# Drosophila S2 cell proteins captured by poly(A:U) versus poly(U)

Drosophila melanogaster S2 cell lysates were incubated with poly(A:U) double-stranded RNA, formed by loading poly(A) onto poly(U) agarose beads, or with poly(U) beads alone, and bound proteins were identified by mass spectrometry. Because the duplex is made from long homopolymers, stretches of unpaired poly(A) may also be exposed on the beads.

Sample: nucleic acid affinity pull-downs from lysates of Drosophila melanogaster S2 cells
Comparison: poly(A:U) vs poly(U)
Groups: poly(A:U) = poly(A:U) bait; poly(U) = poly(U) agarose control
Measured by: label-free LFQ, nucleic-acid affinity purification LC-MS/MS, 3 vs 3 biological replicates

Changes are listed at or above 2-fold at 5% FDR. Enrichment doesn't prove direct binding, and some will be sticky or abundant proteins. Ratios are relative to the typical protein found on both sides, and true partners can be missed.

Of 302 proteins compared, 39 were enriched.

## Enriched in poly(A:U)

| symbol | protein id | description | fold |
| --- | --- | --- | --- |
| Dmel\CG13850 | Q9VD14 | GH07286p | 21000-fold |
| qkr58E-1 | Q9W255 | GH05812p | 1100-fold |
| Paip1 | Q7K581 | SD01637p | 280-fold |
| Pabp2 | Q7KNF2 | Polyadenylate-binding protein 2 | 120-fold |
| qkr58E-2 | Q9W254 | Quaking related 58E-2, isoform A | 110-fold |
| qkr58E-3 | O44434 | QKR58E-3 | 49-fold |
| Dmel\CG4612 | Q9W158 | LD36772p | 47-fold |
| Dmel\CG1582 | Q9VZ55 | Putative ATP-dependent RNA helicase DHX57 | 30-fold |
| blanks | Q9VRL8 | Blanks | 28-fold |
| Dcr-1 | Q9VCU9 | Endoribonuclease Dcr-1 | 15-fold |
| Adar | Q9NII1 | Double-stranded RNA-specific editase Adar | 13-fold |
| DIP1 | Q9TW27 | DISCO interacting protein 1, isoform D | 11-fold |
| Dhx15 | Q7K3M5 | ATP-dependent RNA helicase DHX15 homolog | 9.5-fold |
| mod | P13469 | DNA-binding protein modulo | 9.5-fold |
| mle | P24785 | Dosage compensation regulator mle | 8.3-fold |
| loqs | Q9VJY9 | Protein Loquacious | 7.5-fold |
| Mkrn1 | Q9VP20 | RING-type E3 ubiquitin transferase | 5-fold |
| stau | P25159 | Maternal effect protein staufen | 4.9-fold |
| Zn72D | Q86BI3 | Zinc-finger protein at 72D, isoform B | 4.7-fold |
| Veneno | Q9VHR5 | Veneno | 4.1-fold |
| CG5316 | Q8MSG8 | Aprataxin-like protein | 4-fold |
| Jra | P18289 | Transcription factor Jra | 3.8-fold |
| kay | P21525 | Transcription factor kayak, isoforms A/B/F | 3.7-fold |
| CG5641 | Q9VG73 | Interleukin enhancer-binding factor 2 homolog | 3.7-fold |
| Dcr-2 | A1ZAW0 | Endoribonuclease Dcr-2 | 3.5-fold |
| Tao | Q0KHQ5 | Serine/threonine-protein kinase Tao | 3.2-fold |
| RpS27A | P15357 | Ubiquitin-ribosomal protein eS31 fusion protein | 3.1-fold |
| Mtpbeta | Q9W1H8 | acetyl-CoA C-acyltransferase | 2.9-fold |
| Caf1-180 | Q9W3D1 | Chromatin assembly factor 1, p180 subunit | 2.9-fold |
| Rrp5 | Q9VC94 | rRNA biogenesis protein RRP5 | 2.7-fold |
| Slik | Q9W179 | Sterile20-like kinase, isoform B | 2.6-fold |
| Inos | O97477 | Inositol-3-phosphate synthase | 2.6-fold |
| Acc | A1Z784 | Acetyl-CoA carboxylase, isoform A | 2.5-fold |
| Rat1 | Q9VM71 | 5'-3' exoribonuclease 2 homolog | 2.5-fold |
| P5CDh1 | Q9VNX4 | Multifunctional fusion protein | 2.4-fold |
| Bacc | Q9VQF7 | Bacchus | 2.4-fold |

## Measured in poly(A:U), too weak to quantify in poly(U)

| gene | accession | description | replicates detected |
| --- | --- | --- | --- |
| qkr54B | A0A0B4KFT9 | Quaking related 54B, isoform E | 3/3 |
| Dmel\CG9641 | Q9VQJ6 | LD20423p | 3/3 |
| Trax | Q8INE1 |  | 3/3 |

Among the most enriched proteins are the poly(A)-binding protein Pabp2 and the Pabp-interacting protein Paip1, consistent with poly(A) being present on the beads, together with several quaking-related KH-domain proteins. Double-stranded RNA binders are also enriched, including Dcr-1, Dcr-2, loqs, Adar and staufen.